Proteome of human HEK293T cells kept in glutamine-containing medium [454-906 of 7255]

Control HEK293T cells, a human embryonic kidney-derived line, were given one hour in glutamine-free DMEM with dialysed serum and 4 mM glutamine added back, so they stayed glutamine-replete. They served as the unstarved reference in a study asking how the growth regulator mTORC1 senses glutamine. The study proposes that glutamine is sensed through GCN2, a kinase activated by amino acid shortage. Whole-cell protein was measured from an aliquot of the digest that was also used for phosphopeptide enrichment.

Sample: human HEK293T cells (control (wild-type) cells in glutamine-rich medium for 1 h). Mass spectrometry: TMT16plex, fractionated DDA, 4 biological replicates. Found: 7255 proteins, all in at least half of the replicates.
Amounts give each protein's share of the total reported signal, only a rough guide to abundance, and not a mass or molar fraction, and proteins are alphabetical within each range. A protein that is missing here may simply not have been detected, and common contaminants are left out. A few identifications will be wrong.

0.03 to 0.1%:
• ABCF2
• ACACA
• ACO2
• ACTR1A
• ACTR3
• ADH5
• AFDN
• AGL
• AKAP12
• AKR7A2
• ALDH7A1
• AMOT
• ARF4
• ASCC3
• ATP1B3
• ATP5F1D
• ATP5IF1
• ATP5PO
• ATP6V1B2
• ATXN10
• ATXN2L
• BCCIP
• BCLAF1
• BMS1
• BOP1
• BTF3
• BZW2
• C1QBP
• CACYBP
• CALU
• CAPRIN1
• CAPZB
• CBS
• CBX3
• CCAR1
• CCAR2
• CDC5L
• CDK1
• CEBPZ
• CLINT1
• CLUH
• CNN3
• CNOT1
• CNP
• COPB1
• CORO1C
• CPNE3
• CSNK2A1
• CTSD
• CUL2
• CYC1
• DBN1
• DDX18
• DDX19A
• DDX42
• DIS3
• DKC1
• DLAT
• DLD
• DNAAF5
• DNAJA1
• DNAJA2
• DNAJB1
• DNAJC8
• DNM1L
• DNMT1
• DRG1
• DUT
• ECPAS
• EIF3D
• EIF3F
• EIF3G
• EIF3H
• EIF3J
• EIF4B
• ELAC2
• ELAVL1
• ELOB
• ENAH
• EPB41L2
• ERH
• ESYT1
• ETF1
• ETFA
• ETFB
• EXOSC10
• FABP5
• FANCI
• FAU
• FDPS
• FEN1
• FKBP10
• FUBP3
• G3BP1
• G6PD
• GANAB
• GAPVD1
• GEMIN5
• GLOD4
• GLUD1
• GOT1
• GRB2
• GSS
• GSTP1
• GTF3C1
• HACD3
• HADH
• HADHB
• HCFC1
• HDGFL2
• HEATR1
• HECTD1
• HELLS
• HINT1
• HK2
• HMGB1
• HMGB2
• HNRNPA0
• HNRNPH3
• HNRNPR
• HNRNPUL2
• HSD17B4
• IARS2
• IDH1
• IDH2
• IDH3A
• ILF2
• ILKAP
• IPO4
• JUP
• KLC1
• LAP3
• LETM1
• LONP1
• LRRC47
• LRRC59
• LTA4H
• MACF1
• MACROH2A1
• MAGED2
• MAP1B
• MAP2K1
• MAPK1
• MCTS1
• MYL6
• NAA50
• NAMPT
• NANS
• NAT10
• NCAPG
• NCAPH
• NCKAP1
• NDUFA5
• NDUFS1
• NME2
• NOP56
• NUP133
• NUP153
• NUP155
• NUP205
• NUP50
• NUP98
• OLA1
• PABPC4
• PCMT1
• PDCD11
• PDCD5
• PDS5A
• PES1
• PFKP
• PGM1
• PIN4
• PITRM1
• PKN2
• PNP
• PNPT1
• POLD1
• PPAT
• PPID
• PPIF
• PPIL1
• PPP1CB
• PRDX5
• PRMT1
• PRPF19
• PRPF4
• PRRC2A
• PSAP
• PSAT1
• PSIP1
• PSMA2
• PSMA4
• PSMA5
• PSMA7
• PSMB5
• PSMB7
• PSMD3
• PSMD4
• PSME2
• PUF60
• PYGB
• QARS1
• RAB13
• RAB6A
• RAC1
• RAD23B
• RBM4
• RBM8A
• RCN1
• RDX
• REEP5
• RFC4
• RNF20
• RNF40
• RO60
• RPL13A
• RPL15
• RPL17
• RPL18
• RPL28
• RPL32
• RPL8
• RPS10
• RPS19
• RPS20
• RPS25
• RPS8
• RRP12
• RUVBL2
• SAFB
• SCP2
• SCRIB
• SDHA
• SEC23A
• SEC31A
• SEC61A1
• SEPTIN2
• SEPTIN7
• SEPTIN9
• SERPINH1
• SF3A3
• SFXN1
• SHMT2
• SLC3A2
• SLFN11
• SLK
• SMCHD1
• SNRPA1
• SNX12
• SNX5
• SNX6
• SPEN
• SRP14
• SRP54
• SRP72
• SRPK1
• SRRM2
• SRRT
• SRSF6
• SRSF7
• SRSF9
• SSBP1
• STOML2
• SUPT5H
• SUPT6H
• SYAP1
• TFAM
• TMED10
• TMPO
• TNPO1
• TOMM34
• TOP1
• TP53BP1
• TPM4
• TPP2
• TRMT10C
• TSR1
• TTLL12
• TUBA4A
• TXLNA
• TXLNG
• TXNDC5
• U2SURP
• UBE2K
• UBE2O
• UBR4
• UBTF
• UBXN1
• UMPS
• UNC45A
• UPF1
• UQCRC2
• UQCRFS1
• USP5
• UTP14A
• UTP20
• VDAC3
• VPS35
• XPO7
• ZC3H15
• ZC3HAV1
• ZNF638

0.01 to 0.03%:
• ABCF1
• ACTN1
• ADSL
• AIFM1
• AIP
• ALDH9A1
• ANLN
• ANXA1
• AP3B1
• APMAP
• APRT
• ARFIP1
• ARHGDIA
• ASNS
• BLMH
• BLVRA
• BSG
• CCDC124
• CCDC47
• CDK11B
• CHD8
• CIAPIN1
• CKMT1A
• COPG1
• COPS3
• COPS4
• COX4I1
• COX6B1
• CPNE1
• CPSF1
• CPSF2
• CPT2
• CSK
• CSRP2
• CTR9
• CUL3
• DARS2
• DDOST
• DNM2
• DSG2
• DYNC1LI1
• EBNA1BP2
• EDF1
• EEA1
• EIF2A
• ELP1
• EMC1
• ERC1
• ERP29
• ERP44
• FAM50A
• FARSA
• FERMT2
• FH
• FKBP3
• FKBP5
• FTSJ3
• GBF1
• GEMIN4
• GLG1
• GSTM3
• GTF2F2
• GTPBP4
• HAT1
• HDAC1
• HERC5
• HIBCH
• HMBS
• HMGA1
• HMGCS1
• HNRNPDL
• HPRT1
• IDE
• IK
• KIF2C
• LAS1L
• LASP1
• LBR
• LSM6
• MANF
• MDC1
• MKI67
• MRE11
• MTA2
• NAA10
• NACA
• NES
• NNT
• NOC3L
• NOP14
• NOP2
• NOP58
• NPLOC4
• NUP214
• PAK2
• PBK
• PDHA1
• PDHB
• PDLIM1
• PGRMC2
• PLIN3
• POLR1A
• POLR2A
• POLR2B
• POR
• PPP2CB
• PRPF40A
• PSMB1
• PSMD12
• PSME1
• PTRHD1
• RAB7A
• RBM39
• ROCK1
• RPAP3
• RPL34
• RPL36
• RPS18
• RPS23
• RPS6KA3
• RRM2
• SARNP
• SART1
• SEC23IP
• SGTA
• SH3GL1
• SMARCC1
• SMS
• SNX1
• SRP9
• SRPRB
• STAU1
• STK26
• STT3A
• SYMPK
• TACC3
• TBC1D4
• TBCE
• THOP1
• TJP1
• TUBGCP2
• U2AF1
• UBA2
• UBA6
• UBE2L3
• WARS1
• WDR18
• YWHAH
• ZC3H18
• ZFR
• ZNF326